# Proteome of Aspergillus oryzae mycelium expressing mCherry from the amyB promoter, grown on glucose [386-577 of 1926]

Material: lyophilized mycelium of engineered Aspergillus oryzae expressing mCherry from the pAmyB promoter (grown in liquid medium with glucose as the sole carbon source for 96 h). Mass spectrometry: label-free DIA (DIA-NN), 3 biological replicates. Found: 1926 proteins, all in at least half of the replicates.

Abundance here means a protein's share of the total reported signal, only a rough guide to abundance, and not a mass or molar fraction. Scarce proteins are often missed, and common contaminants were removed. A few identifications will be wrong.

386. AO090701000021 WD_REPEATS_REGION domain-containing protein [Q2U9I2]: 470 ppm
387. AO090012000372 1-alkyl-2-acetylglycerophosphocholine esterase [Q2UD03]: 470 ppm
388. AO090120000133 fumarate hydratase [Q2U6Q8]: 470 ppm
389. AO090023000671 Glucose-6-phosphate 1-epimerase [Q2UGX6]: 470 ppm
390. AO090005000884 Glycogen debranching enzyme [Q2URC4]: 460 ppm
391. AO090009000190 DNA, SC009 [Q2UUT0]: 460 ppm
392. AO090005000789 6-phosphogluconolactonase [Q2URK6]: 460 ppm
393. AO090012000797 V-type proton ATPase subunit [Q2UC03]: 460 ppm
394. AO090011000381 DNA, SC011 [Q2U0M3]: 460 ppm
395. AO090020000634 Thioredoxin domain-containing protein [Q2U3S8]: 450 ppm
396. AO090005001133 Importin N-terminal domain-containing protein [Q2UQR6]: 450 ppm
397. AO090020000338 PCI domain-containing protein [Q2U4H8]: 450 ppm
398. AO090009000488 Vacuolar membrane protease [Q2UU23]: 450 ppm
399. AO090701000389 1,3-beta-glucanosyltransferase [Q2U8L0]: 450 ppm
400. AO090003000506 Endoplasmic reticulum transmembrane protein [Q2UL88]: 440 ppm
401. AO090011000795-A Dipeptidyl-peptidase 5 [Q9Y8E3]: 440 ppm
402. AO090038000308 Coatomer subunit beta [Q2U2V2]: 440 ppm
403. AO090023001008 DNA, SC023 [Q2UG23]: 440 ppm
404. AO090023000366 RRM domain-containing protein [Q2UHP2]: 440 ppm
405. AO090009000289 Thioredoxin reductase [Q2UUJ7]: 440 ppm
406. AO090011000580 DNA, SC011 [Q2U055]: 440 ppm
407. AO090701000710 DNA, SC111 [Q2U7T3]: 440 ppm
408. AO090020000008 Lipoyl-binding domain-containing protein [Q2U5A7]: 440 ppm
409. AO090701000756 DNA, SC111 [Q2U7P5]: 430 ppm
410. AO090010000505 Succinate dehydrogenase [ubiquinone] iron-sulfur subunit, mitochondrial [Q2TWM0]: 430 ppm
411. AO090701000026 Translocase of outer membrane 40 kDa subunit [Q2U9H8]: 430 ppm
412. AO090001000717 NAD-specific glutamate dehydrogenase [Q2UMK8]: 430 ppm
413. AO090012000996 DNA, SC012 [Q2UBH6]: 430 ppm
414. AO090009000313 DNA, SC009 [Q2UUH4]: 430 ppm
415. AO090005001361 DNA, SC005 [Q2UQ77]: 430 ppm
416. AO090026000267 Cytochrome c domain-containing protein [Q2UFB7]: 430 ppm
417. AO090020000418 Argininosuccinate lyase [Q2U4A8]: 430 ppm
418. AO090012000125 CVNH domain-containing protein [Q2UDL7]: 430 ppm
419. AO090701000222 DNA, SC111 [Q2U906]: 430 ppm
420. AO090005001381 PCI domain-containing protein [Q2UQ59]: 420 ppm
421. AO090005000880 DNA, SC005 [Q2URC8]: 420 ppm
422. AO090120000335 RanBD1 domain-containing protein [Q2U689]: 420 ppm
423. AO090001000484 Aconitate hydratase, mitochondrial [Q2UN69]: 420 ppm
424. AO090011000335 MFS domain-containing protein [Q2U0R4]: 410 ppm
425. AO090120000132 Glucosamine 6-phosphate N-acetyltransferase [Q2U6Q9]: 410 ppm
426. AO090038000561 DNA, SC038 [Q2U286]: 410 ppm
427. egd1 Nascent polypeptide-associated complex subunit beta [Q2U6N1]: 410 ppm
428. AO090120000486 Peptidyl-prolyl cis-trans isomerase [Q2U5W2]: 410 ppm
429. Aopil1 Eisosome component PIL1-domain-containing protein [Q2UPQ9]: 410 ppm
430. AO090005001650 Importin N-terminal domain-containing protein [Q2UPG6]: 400 ppm
431. AO090012000271 Flavodoxin-like domain-containing protein [Q2UD90]: 400 ppm
432. AO090038000602 DNA, SC038 [Q2U250]: 400 ppm
433. AO090012000877 DNA, SC012 [Q2UBT2]: 400 ppm
434. AO090001000434 AAA domain-containing protein [Q2UNB2]: 390 ppm
435. AO090120000290 26S proteasome regulatory subunit RPN1 [Q2U6C9]: 390 ppm
436. pfkB ATP-dependent 6-phosphofructokinase 2 [Q9HGZ0]: 390 ppm
437. AO090003000164 Aminotran_1_2 domain-containing protein [Q2UM29]: 390 ppm
438. AO090012000695 DNA, SC012 [Q2UC87]: 390 ppm
439. AO090038000224 DNA, SC038 [Q2U324]: 390 ppm
440. AO090001000485 Large ribosomal subunit protein P1 [Q2UN68]: 390 ppm
441. AO090166000084 Peptidase S53 domain-containing protein [Q2U9N2]: 390 ppm
442. AO090026000816 Eukaryotic translation initiation factor 3 subunit M [Q2UDZ9]: 390 ppm
443. AO090701000206 4-aminobutyrate aminotransferase [Q2U920]: 380 ppm
444. AO090026000700 Rho GDP-dissociation inhibitor [Q2UEA4]: 380 ppm
445. AO090005000412 ETF domain-containing protein [Q2USI6]: 380 ppm
446. AO090009000378 B5 domain-containing protein [Q2UUB8]: 380 ppm
447. AO090113000080 CS domain-containing protein [Q2U5M9]: 380 ppm
448. AO090020000408 DNA, SC020 [Q2U4B7]: 380 ppm
449. AO090038000244 DNA, SC038 [Q2U306]: 380 ppm
450. AO090102000273 Proteasome endopeptidase complex [Q2UAR6]: 370 ppm
451. AO090026000521 Pribosyltran domain-containing protein [Q2UEQ7]: 370 ppm
452. mri1 Methylthioribose-1-phosphate isomerase [Q2UIM3]: 370 ppm
453. AO090120000344 protein disulfide-isomerase [Q2U681]: 370 ppm
454. AO090701000282 DNA, SC111 [Q2U8V1]: 370 ppm
455. AO090023000628 Ornithine aminotransferase [Q2UH16]: 360 ppm
456. AO090003000692 AAA domain-containing protein [Q2UKS6]: 360 ppm
457. AO090012000225 Importin N-terminal domain-containing protein [Q2UDC7]: 360 ppm
458. AO090010000311 t-SNARE coiled-coil homology domain-containing protein [Q2TX29]: 360 ppm
459. AO090003000682 Proteasome subunit alpha type [Q2UKT5]: 360 ppm
460. AO090026000284 Tryptophan synthase [Q2UFA5]: 360 ppm
461. AO090003001077 Aminotran_1_2 domain-containing protein [Q2UJU0]: 360 ppm
462. AO090701000359 Inos-1-P_synth domain-containing protein [Q2U8N4]: 360 ppm
463. AO090005001427 Glucose-6-phosphate 1-dehydrogenase [Q2UQ13]: 360 ppm
464. AO090009000495 DLH domain-containing protein [Q2UU20]: 350 ppm
465. AO090003001115 NADH dehydrogenase [ubiquinone] flavoprotein 1, mitochondrial [Q2UJQ8]: 350 ppm
466. agdC Probable alpha/beta-glucosidase agdC [Q2UQV7]: 350 ppm
467. AO090011000782 DNA, SC011 [Q2TZN8]: 350 ppm
468. AO090005000457 Peptidase_M3 domain-containing protein [Q2USE5]: 350 ppm
469. AO090701000279 AAA domain-containing protein [Q2U8V4]: 350 ppm
470. AO090003000189 NTP_transferase domain-containing protein [Q2UM10]: 350 ppm
471. AO090023000108 Coronin [Q2UIC8]: 350 ppm
472. AO090011000578 DNA, SC011 [Q2U057]: 350 ppm
473. AO090023000977 Branched-chain-amino-acid aminotransferase [Q2UG50]: 350 ppm
474. AO090005000841 Actin cytoskeleton-regulatory complex protein END3 [Q2URG2]: 350 ppm
475. AO090003001032 DNA, SC003 [Q2UJX7]: 340 ppm
476. AO090003001256 CCT-theta [Q2UJD9]: 340 ppm
477. AO090038000562 DNA, SC038 [Q2U285]: 340 ppm
478. AO090124000024 Tyrosine--tRNA ligase [Q2U789]: 340 ppm
479. AO090003000570 DNA, SC003 [Q2UL30]: 340 ppm
480. AO090026000599 Coatomer subunit gamma [Q2UEJ0]: 340 ppm
481. mpg1 Mannose-1-phosphate guanyltransferase [Q2UJU5]: 340 ppm
482. AO090003000174 Phosphoenolpyruvate carboxykinase (ATP) [Q2UM22]: 340 ppm
483. AO090012000787 PHB domain-containing protein [Q2UC13]: 340 ppm
484. AO090011000825 Endonuclease [Q2TZJ8]: 340 ppm
485. AO090020000314 Semialdhyde_dh domain-containing protein [Q2U4J7]: 340 ppm
486. AO090701000344 DNA, SC111 [Q2U8P6]: 340 ppm
487. AO090120000279 Glycosidase [Q2U6E0]: 340 ppm
488. AO090026000625 DNA, SC026 [Q2UEG7]: 340 ppm
489. AO090009000695 eRF1_1 domain-containing protein [Q2UTK5]: 330 ppm
490. AO090009000215 Trehalase [Q2UUQ9]: 330 ppm
491. AO090120000413 3-hydroxyisobutyryl-CoA hydrolase, mitochondrial [Q2U621]: 330 ppm
492. AO090001000698 Dolichyl-diphosphooligosaccharide--protein glycosyltransferase subunit 1 [Q2UMM7]: 330 ppm
493. AO090003000005 Proteasome subunit alpha type [Q2UMH0]: 330 ppm
494. AO090003000269 DNA, SC003 [Q2ULU1]: 330 ppm
495. AO090012000581 Multifunctional tryptophan biosynthesis protein [Q2UCI0]: 330 ppm
496. AO090206000027 Bac_surface_Ag domain-containing protein [Q2PIX2]: 330 ppm
497. AO090005000135 ATP phosphoribosyltransferase [Q2UT69]: 330 ppm
498. AO090023000099 Aminotran_5 domain-containing protein [Q2UID4]: 320 ppm
499. Aoabp1 Actin binding protein [Q2TVX9]: 320 ppm
500. AO090005000451 Proteasome subunit alpha type [Q2USF0]: 320 ppm
501. AO090003000412 DNA, SC003 [Q2ULH3]: 320 ppm
502. AO090009000557 Malate synthase [Q2UTX2]: 320 ppm
503. AO090038000334 V-type proton ATPase subunit C [Q2U2S8]: 320 ppm
504. AO090005001425 DUF1708 domain-containing protein [Q2UQ15]: 320 ppm
505. AO090020000395 HD domain-containing protein [Q2U4C7]: 320 ppm
506. AO090005001450 Peripheral subunit-binding (PSBD) domain-containing protein [Q2UPZ4]: 320 ppm
507. AO090026000520 Methylenetetrahydrofolate reductase [Q2UEQ8]: 320 ppm
508. AO090005000433 phospholipase D [Q2USG8]: 320 ppm
509. AO090009000714 uracil phosphoribosyltransferase [Q2UTI9]: 320 ppm
510. AO090120000186 DNA, SC113 [Q2U6L7]: 310 ppm
511. AO090023000714 26S proteasome regulatory subunit RPN2 [Q2UGU0]: 310 ppm
512. snx3 Sorting nexin-3 [Q2U4K2]: 310 ppm
513. AO090005001122 3-isopropylmalate dehydrogenase [Q2UQS4]: 310 ppm
514. AO090701000066 ATP-grasp domain-containing protein [Q2U9E0]: 310 ppm
515. AO090012000979 SPX domain-containing protein [Q2UBI9]: 310 ppm
516. AO090005001595 PPM-type phosphatase domain-containing protein [Q2UPL5]: 310 ppm
517. AO090020000351 Carboxypeptidase [Q2U4G6]: 310 ppm
518. AO090701000124 Importin N-terminal domain-containing protein [Q2U992]: 310 ppm
519. AO090009000590 DNA, SC009 [Q2UTU4]: 310 ppm
520. AO090003000638 DNA, SC003 [Q2UKW9]: 310 ppm
521. AO090003000586 Vacuolar protein sorting-associated protein 35 [Q2UL15]: 310 ppm
522. AO090011000626 DNA, SC011 [Q2U017]: 310 ppm
523. AO090038000279 glucan 1,3-beta-glucosidase [Q2U2X7]: 310 ppm
524. cpr2 Peptidyl-prolyl cis-trans isomerase B [Q2UGK2]: 300 ppm
525. AO090038000234 Aamy domain-containing protein [Q2U314]: 300 ppm
526. AO090005001622 DNA, SC005 [Q2UPJ0]: 300 ppm
527. AO090009000333 Phosphoribosylaminoimidazole carboxylase [Q2UUF7]: 300 ppm
528. AO090023000697 Aldedh domain-containing protein [Q2UGV3]: 300 ppm
529. clu1 Clustered mitochondria protein homolog [Q2UKX8]: 300 ppm
530. AO090003000953 Tr-type G domain-containing protein [Q2UK48]: 300 ppm
531. AO090120000226 AA_TRNA_LIGASE_II domain-containing protein [Q2U6I2]: 300 ppm
532. AO090005001147 PKS_ER domain-containing protein [Q2UQQ5]: 300 ppm
533. bna4 Kynurenine 3-monooxygenase [Q2UPP1]: 300 ppm
534. AO090026000492 Very-long-chain 3-oxoacyl-CoA reductase [Q2UET3]: 300 ppm
535. AO090003001323 DNA, SC003 [Q2UJ81]: 300 ppm
536. AO090012000548 Actin-related protein 2 [Q2UCK6]: 300 ppm
537. AO090005001117 Ceramide very long chain fatty acid hydroxylase [Q2UQS9]: 300 ppm
538. AO090003000056 AAA domain-containing protein [Q2UMC3]: 300 ppm
539. AO090009000493 DNA, SC009 [Q2UU21]: 300 ppm
540. AO090005001090 Glycosidase [Q2UQV1]: 300 ppm
541. AO090001000584 3'(2'),5'-bisphosphate nucleotidase [Q2UMX4]: 300 ppm
542. AO090701000175 DNA, SC111 [Q2U948]: 290 ppm
543. AO090120000214 Copper transport protein [Q2U6J2]: 290 ppm
544. AO090023000209 Ribose-5-phosphate isomerase [Q2UI33]: 290 ppm
545. AO090020000413 T-complex protein 1 subunit delta [Q2U4B3]: 290 ppm
546. AO090003000829 Thioredoxin domain-containing protein [Q2UKF5]: 290 ppm
547. AO090010000776 dynamin GTPase [Q2TVY0]: 290 ppm
548. AO090102000389 Glutamine amidotransferase type-1 domain-containing protein [Q2UAH0]: 290 ppm
549. AO090023000766 MICOS complex subunit MIC60 [Q2UGP4]: 290 ppm
550. AO090009000201 AA_TRNA_LIGASE_II domain-containing protein [Q2UUS0]: 290 ppm
551. cmdA Calmodulin [P60205]: 290 ppm
552. AO090003000051 Calcium-transporting ATPase [Q2UMC7]: 290 ppm
553. AO090003000397 PCI domain-containing protein [Q2ULI5]: 290 ppm
554. AO090026000437 DNA, SC026 [Q2UEX6]: 280 ppm
555. AO090003000166 PCI domain-containing protein [Q2UM28]: 280 ppm
556. AO090023000127 dihydroxy-acid dehydratase [Q2UIB0]: 280 ppm
557. AO090005001484 DNA, SC005 [Q2UPW2]: 280 ppm
558. AO090038000466 Importin N-terminal domain-containing protein [Q2U2G3]: 280 ppm
559. AO090103000383 DNA, SC103 [Q2TY57]: 280 ppm
560. AO090003000058 Probable carboxypeptidase AO090003000058 [Q2UMC1]: 280 ppm
561. AO090003000509 CRAL-TRIO domain-containing protein [Q2UL86]: 280 ppm
562. AO090120000178 DNA, SC113 [Q2U6M3]: 280 ppm
563. AO090206000010 DNA, SC206 [Q2PIY6]: 280 ppm
564. AO090001000471 T-complex protein 1 subunit eta [Q2UN80]: 280 ppm
565. AO090012000929 DNA, SC012 [Q2UBN5]: 280 ppm
566. AO090138000205 AB hydrolase-1 domain-containing protein [Q2U1K0]: 280 ppm
567. AO090011000577 Coatomer subunit beta' [Q2U058]: 280 ppm
568. AO090003000021 Actin-related protein 2/3 complex subunit [Q2UMF4]: 280 ppm
569. AO090026000231 Protein kinase domain-containing protein [Q2UFF2]: 280 ppm
570. AO090120000339 WD_REPEATS_REGION domain-containing protein [Q2U686]: 280 ppm
571. AO090005000378 DNA, SC005 [Q2USL7]: 280 ppm
572. AO090012000890 dihydroxy-acid dehydratase [Q2UBS1]: 270 ppm
573. agdA Alpha-glucosidase [Q12558]: 270 ppm
574. AO090103000317 Reticulon-like protein [Q2TYB3]: 270 ppm
575. AO090011000537 DNA, SC011 [Q2U092]: 270 ppm
576. AO090120000124 Actin-related protein 2/3 complex subunit 4 [Q2U6R7]: 270 ppm
577. AO090026000672 DNA, SC026 [Q2UEC7]: 270 ppm